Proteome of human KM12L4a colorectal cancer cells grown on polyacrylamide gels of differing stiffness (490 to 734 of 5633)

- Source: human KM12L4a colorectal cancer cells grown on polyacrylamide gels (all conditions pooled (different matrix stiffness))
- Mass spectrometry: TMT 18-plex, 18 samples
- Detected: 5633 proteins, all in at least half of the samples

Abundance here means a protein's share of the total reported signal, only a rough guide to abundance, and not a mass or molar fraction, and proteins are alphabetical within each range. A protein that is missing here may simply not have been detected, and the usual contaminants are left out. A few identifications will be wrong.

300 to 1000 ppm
gene	protein id	name
ACADM	P11310	Medium-chain specific acyl-CoA dehydrogenase, mitochondrial
ACADVL	P49748	Very long-chain specific acyl-CoA dehydrogenase, mitochondrial
ACO1	P21399	Cytoplasmic aconitate hydratase
ACSL1	P33121	Long-chain-fatty-acid--CoA ligase 1
ACTL6A	O96019	Actin-like protein 6A
ADD1	P35611	Alpha-adducin
ADD3	Q9UEY8	Gamma-adducin
AIFM1	O95831	Apoptosis-inducing factor 1, mitochondrial
AIMP1	Q12904	Aminoacyl tRNA synthase complex-interacting multifunctional protein 1
AKR1A1	P14550	Aldo-keto reductase family 1 member A1
ALDH3A2	P51648	Aldehyde dehydrogenase family 3 member A2
ALDH4A1	P30038	Delta-1-pyrroline-5-carboxylate dehydrogenase, mitochondrial
ALDH9A1	P49189	4-trimethylaminobutyraldehyde dehydrogenase
ANLN	Q9NQW6	Anillin
AP1M2	Q9Y6Q5	AP-1 complex subunit mu-2
AP2M1	Q96CW1	AP-2 complex subunit mu
AP3B1	O00203	AP-3 complex subunit beta-1
APEH	P13798	Acylamino-acid-releasing enzyme
APEX1	P27695	DNA repair nuclease/redox regulator APEX1
APMAP	Q9HDC9	Adipocyte plasma membrane-associated protein
ARCN1	P48444	Coatomer subunit delta
ARHGEF1	Q92888	Rho guanine nucleotide exchange factor 1
ASPH	Q12797	Aspartyl/asparaginyl beta-hydroxylase
ATIC	P31939	Bifunctional purine biosynthesis protein ATIC
ATP6V1C1	P21283	V-type proton ATPase subunit C 1
ATP6V1E1/ATP6V1E2	P36543	V-type proton ATPase subunit E 1
ATXN2L	Q8WWM7	Ataxin-2-like protein
BAZ1B	Q9UIG0	Tyrosine-protein kinase BAZ1B
BZW2	Q9Y6E2	eIF5-mimic protein 1
CAB39	Q9Y376	Calcium-binding protein 39
CAPN1	P07384	Calpain-1 catalytic subunit
CAPN2	P17655	Calpain-2 catalytic subunit
CAPRIN1	Q14444	Caprin-1
CAPZB	P47756	F-actin-capping protein subunit beta
CARMIL1	Q5VZK9	F-actin-uncapping protein LRRC16A
CBX5	P45973	Chromobox protein homolog 5
CCAR1	Q8IX12	Cell division cycle and apoptosis regulator protein 1
CD44	P16070	CD44 antigen
CD9	P21926	CD9 antigen
CDC5L	Q99459	Cell division cycle 5-like protein
CDC73	Q6P1J9	Parafibromin
CDK1	P06493	Cyclin-dependent kinase 1
CDV3	Q9UKY7	Protein CDV3 homolog
CHERP	Q8IWX8	Calcium homeostasis endoplasmic reticulum protein
CLASP1	Q7Z460	CLIP-associating protein 1
CLIP1	P30622	CAP-Gly domain-containing linker protein 1
CLPX	O76031	ATP-dependent clpX-like chaperone, mitochondrial
CNOT1	A5YKK6	CCR4-NOT transcription complex subunit 1
COPS4	Q9BT78	COP9 signalosome complex subunit 4
COX4I1	P13073	Cytochrome c oxidase subunit 4 isoform 1, mitochondrial
COX6C	P09669	Cytochrome c oxidase subunit 6C
CSTF3	Q12996	Cleavage stimulation factor subunit 3
CTTN	Q14247	Src substrate cortactin
CUL4B	Q13620	Cullin-4B
DECR1	Q16698	2,4-dienoyl-CoA reductase [(3E)-enoyl-CoA-producing], mitochondrial
DIS3	Q9Y2L1	Exosome complex exonuclease RRP44
DKC1	O60832	H/ACA ribonucleoprotein complex subunit DKC1
DNAJC8	O75937	DnaJ homolog subfamily C member 8
DNAJC9	Q8WXX5	DnaJ homolog subfamily C member 9
DNM2	P50570	Dynamin-2
DPP4	P27487	Dipeptidyl peptidase 4
DSG2	Q14126	Desmoglein-2
ECH1	Q13011	Delta(3,5)-Delta(2,4)-dienoyl-CoA isomerase, mitochondrial
ECPAS	Q5VYK3	Proteasome adapter and scaffold protein ECM29
EDF1	O60869	Endothelial differentiation-related factor 1
EEF1D	P29692	Elongation factor 1-delta
EIF2A	Q9BY44	Eukaryotic translation initiation factor 2A
EIF2S2	P20042	Eukaryotic translation initiation factor 2 subunit 2
EIF3G	O75821	Eukaryotic translation initiation factor 3 subunit G
EIF3I	Q13347	Eukaryotic translation initiation factor 3 subunit I
EIF3J	O75822	Eukaryotic translation initiation factor 3 subunit J
EIF4A2	Q14240	Eukaryotic initiation factor 4A-II
EIF4A3	P38919	Eukaryotic initiation factor 4A-III
EIF4E	P06730	Eukaryotic translation initiation factor 4E
EIF5A/EIF5AL1	P63241	Eukaryotic translation initiation factor 5A-1
EML4	Q9HC35	Echinoderm microtubule-associated protein-like 4
EPCAM	P16422	Epithelial cell adhesion molecule
ERO1A	Q96HE7	ERO1-like protein alpha
FAM120A	Q9NZB2	Constitutive coactivator of PPAR-gamma-like protein 1
FAM50A	Q14320	Protein FAM50A
FARSB	Q9NSD9	Phenylalanine--tRNA ligase beta subunit
FKBP3	Q00688	Peptidyl-prolyl cis-trans isomerase FKBP3
FXR1	P51114	RNA-binding protein FXR1
GALNT7	Q86SF2	N-acetylgalactosaminyltransferase 7
GATM	P50440	Glycine amidinotransferase, mitochondrial
GFM1	Q96RP9	Elongation factor G, mitochondrial
GMPS	P49915	GMP synthase [glutamine-hydrolyzing]
GOT1	P17174	Aspartate aminotransferase, cytoplasmic
GPD2	P43304	Glycerol-3-phosphate dehydrogenase, mitochondrial
GSR	P00390	Glutathione reductase, mitochondrial
GSTO1	P78417	Glutathione S-transferase omega-1
H2AX/H2AC1	P16104	Histone H2AX
HADHB	P55084	Trifunctional enzyme subunit beta, mitochondrial
HDAC1	Q13547	Histone deacetylase 1
HDGFL2	Q7Z4V5	Hepatoma-derived growth factor-related protein 2
HELLS	Q9NRZ9	Lymphoid-specific helicase
HIP1R	O75146	Huntingtin-interacting protein 1-related protein
HMGB2	P26583	High mobility group protein B2
HMGB3	O15347	High mobility group protein B3
HNRNPAB	Q99729	Heterogeneous nuclear ribonucleoprotein A/B
HNRNPH1	P31943	Heterogeneous nuclear ribonucleoprotein H
HNRNPL	P14866	Heterogeneous nuclear ribonucleoprotein L
HNRNPR	O43390	Heterogeneous nuclear ribonucleoprotein R
HSD17B12	Q53GQ0	Very-long-chain 3-oxoacyl-CoA reductase
HSPA4L	O95757	Heat shock 70 kDa protein 4L
HTATIP2	Q9BUP3	Protein HTATIP2
HTATSF1	O43719	17S U2 SnRNP complex component HTATSF1
IK	Q13123	Protein Red
ILF2	Q12905	Interleukin enhancer-binding factor 2
INF2	Q27J81	Inverted formin-2
ITGA6	P23229	Integrin alpha-6
ITGB1	P05556	Integrin beta-1
KHDRBS1	Q07666	KH domain-containing, RNA-binding, signal transduction-associated protein 1
KIAA1217	Q5T5P2	Sickle tail protein homolog
KIF11	P52732	Kinesin-like protein KIF11
LAD1	O00515	Ladinin-1
LETM1	O95202	Mitochondrial proton/calcium exchanger protein
LIMA1	Q9UHB6	LIM domain and actin-binding protein 1
LYAR	Q9NX58	Cell growth-regulating nucleolar protein
MAP2K3	P46734	Dual specificity mitogen-activated protein kinase kinase 3
MARCKS	P29966	Myristoylated alanine-rich C-kinase substrate
MAT2A	P31153	S-adenosylmethionine synthase isoform type-2
MCCC2	Q9HCC0	Methylcrotonoyl-CoA carboxylase beta chain, mitochondrial
MTA2	O94776	Metastasis-associated protein MTA2
MYO1D	O94832	Unconventional myosin-Id
NAMPT	P43490	Nicotinamide phosphoribosyltransferase
NAP1L1	P55209	Nucleosome assembly protein 1-like 1
NAT10	Q9H0A0	RNA cytidine acetyltransferase
NCKAP1	Q9Y2A7	Nck-associated protein 1
NIBAN2	Q96TA1	Protein Niban 2
NOMO1	Q15155	BOS complex subunit NOMO1
NSF	P46459	Vesicle-fusing ATPase
NSUN2	Q08J23	RNA cytosine C(5)-methyltransferase NSUN2
NT5DC1	Q5TFE4	5'-nucleotidase domain-containing protein 1
NUCKS1	Q9H1E3	Nuclear ubiquitous casein and cyclin-dependent kinase substrate 1
NUDT5	Q9UKK9	ADP-sugar pyrophosphatase
NUP98	P52948	Nuclear pore complex protein Nup98-Nup96
OXCT1	P55809	Succinyl-CoA:3-ketoacid coenzyme A transferase 1, mitochondrial
PDAP1	Q13442	28 kDa heat- and acid-stable phosphoprotein
PDCD11	Q14690	Protein RRP5 homolog
PDXDC1	Q6P996	Pyridoxal-dependent decarboxylase domain-containing protein 1
PFAS	O15067	Phosphoribosylformylglycinamidine synthase
PFKL	P17858	ATP-dependent 6-phosphofructokinase, liver type
PFN1	P07737	Profilin-1
PGAM5	Q96HS1	Serine/threonine-protein phosphatase PGAM5, mitochondrial
PGM2	Q96G03	Phosphopentomutase
PGM3	O95394	Phosphoacetylglucosamine mutase
PITPNB	P48739	Phosphatidylinositol transfer protein beta isoform
PITRM1	Q5JRX3	Presequence protease, mitochondrial
PKP2	Q99959	Plakophilin-2
PLS3	P13797	Plastin-3
PNP	P00491	Purine nucleoside phosphorylase
PNPT1	Q8TCS8	Polyribonucleotide nucleotidyltransferase 1, mitochondrial
POLR1A	O95602	DNA-directed RNA polymerase I subunit RPA1
POLR2A	P24928	DNA-directed RNA polymerase II subunit RPB1
PPM1G	O15355	Protein phosphatase 1G
PRDX6	P30041	Peroxiredoxin-6
PRMT5	O14744	Protein arginine N-methyltransferase 5
PRPF19	Q9UMS4	Pre-mRNA-processing factor 19
PSAT1	Q9Y617	Phosphoserine aminotransferase
PSMA7	O14818	Proteasome subunit alpha type-7
PSMC2	P35998	26S proteasome regulatory subunit 7
PSMC3	P17980	26S proteasome regulatory subunit 6A
PSMC6	P62333	26S proteasome regulatory subunit 10B
PSMD11	O00231	26S proteasome non-ATPase regulatory subunit 11
PSMD12	O00232	26S proteasome non-ATPase regulatory subunit 12
PSMD13	Q9UNM6	26S proteasome non-ATPase regulatory subunit 13
PSMD7	P51665	26S proteasome non-ATPase regulatory subunit 7
PSME1	Q06323	Proteasome activator complex subunit 1
PSME2	Q9UL46	Proteasome activator complex subunit 2
PSPC1	Q8WXF1	Paraspeckle component 1
PTPN11	Q06124	Tyrosine-protein phosphatase non-receptor type 11
PUF60	Q9UHX1	Poly(U)-binding-splicing factor PUF60
RAB1B	Q9H0U4	Ras-related protein Rab-1B
RANBP1	P43487	Ran-specific GTPase-activating protein
RBBP7	Q16576	Histone-binding protein RBBP7
RBM12	Q9NTZ6	RNA-binding protein 12
RBMX	P38159	RNA-binding motif protein, X chromosome
RHOA	P61586	Transforming protein RhoA
RNF40	O75150	E3 ubiquitin-protein ligase BRE1B
RO60	P10155	RNA-binding protein RO60
RPL11	P62913	Large ribosomal subunit protein uL5
RPL30	P62888	Large ribosomal subunit protein eL30
RPL36A	P83881	Large ribosomal subunit protein eL42
RPN2	P04844	Dolichyl-diphosphooligosaccharide--protein glycosyltransferase subunit 2
RPS13	P62277	Small ribosomal subunit protein uS15
RPS15	P62841	Small ribosomal subunit protein uS19
RPS15A	P62244	Small ribosomal subunit protein uS8
RPS18	P62269	Small ribosomal subunit protein uS13
RPS20	P60866	Small ribosomal subunit protein uS10
RPS27A/UBB/UBC	P62979	Ubiquitin-ribosomal protein eS31 fusion protein
RPSA	P08865	Small ribosomal subunit protein uS2
SBDS	Q9Y3A5	Ribosome maturation protein SBDS
SCARB2	Q14108	Lysosome membrane protein 2
SDHB	P21912	Succinate dehydrogenase [ubiquinone] iron-sulfur subunit, mitochondrial
SEC22B	O75396	Vesicle-trafficking protein SEC22b
SEC23IP	Q9Y6Y8	SEC23-interacting protein
SEC31A	O94979	Protein transport protein Sec31A
SHMT2	P34897	Serine hydroxymethyltransferase, mitochondrial
SHTN1	A0MZ66	Shootin-1
SMC4	Q9NTJ3	Structural maintenance of chromosomes protein 4
SMCHD1	A6NHR9	Structural maintenance of chromosomes flexible hinge domain-containing protein 1
SNRNP70	P08621	U1 small nuclear ribonucleoprotein 70 kDa
SNRPA	P09012	U1 small nuclear ribonucleoprotein A
SNX2	O60749	Sorting nexin-2
SNX6	Q9UNH7	Sorting nexin-6
SRRM1	Q8IYB3	Serine/arginine repetitive matrix protein 1
SRSF3	P84103	Serine/arginine-rich splicing factor 3
ST13/ST13P5/ST13P4	P50502	Hsc70-interacting protein
STAU1	O95793	Double-stranded RNA-binding protein Staufen homolog 1
STRAP	Q9Y3F4	Serine-threonine kinase receptor-associated protein
SUB1	P53999	Activated RNA polymerase II transcriptional coactivator p15
SUCLG2	Q96I99	Succinate--CoA ligase [GDP-forming] subunit beta, mitochondrial
SUGT1	Q9Y2Z0	Protein SGT1 homolog
SYMPK	Q92797	Symplekin
TBRG4	Q969Z0	FAST kinase domain-containing protein 4
TES	Q9UGI8	Testin
THOP1	P52888	Thimet oligopeptidase
THUMPD1	Q9NXG2	THUMP domain-containing protein 1
THYN1	Q9P016	Thymocyte nuclear protein 1
TMPO	P42166	Lamina-associated polypeptide 2, isoform alpha
TOR1AIP1	Q5JTV8	Torsin-1A-interacting protein 1
TPX2	Q9ULW0	Targeting protein for Xklp2
TRIR	Q9BQ61	Telomerase RNA component interacting RNase
TSN	Q15631	Translin
TSR1	Q2NL82	Pre-rRNA-processing protein TSR1 homolog
TXNRD1	Q16881	Thioredoxin reductase 1, cytoplasmic
UACA	Q9BZF9	Uveal autoantigen with coiled-coil domains and ankyrin repeats
UBA6	A0AVT1	Ubiquitin-like modifier-activating enzyme 6
UBAP2L	Q14157	Ubiquitin-associated protein 2-like
UFL1	O94874	E3 UFM1-protein ligase 1
UGGT1	Q9NYU2	UDP-glucose:glycoprotein glucosyltransferase 1
UGP2	Q16851	UTP--glucose-1-phosphate uridylyltransferase
USP14	P54578	Ubiquitin carboxyl-terminal hydrolase 14
USP15	Q9Y4E8	Ubiquitin carboxyl-terminal hydrolase 15
USP39	Q53GS9	Ubiquitin carboxyl-terminal hydrolase 39
USP5	P45974	Ubiquitin carboxyl-terminal hydrolase 5
VPS13C	Q709C8	Intermembrane lipid transfer protein VPS13C
VPS26A	O75436	Vacuolar protein sorting-associated protein 26A
WBP11	Q9Y2W2	WW domain-binding protein 11
WDR11	Q9BZH6	WD repeat-containing protein 11
XRN2	Q9H0D6	5'-3' exoribonuclease 2
YBX1	P67809	Y-box-binding protein 1
YWHAB	P31946	14-3-3 protein beta/alpha
ZNF638	Q14966	Zinc finger protein 638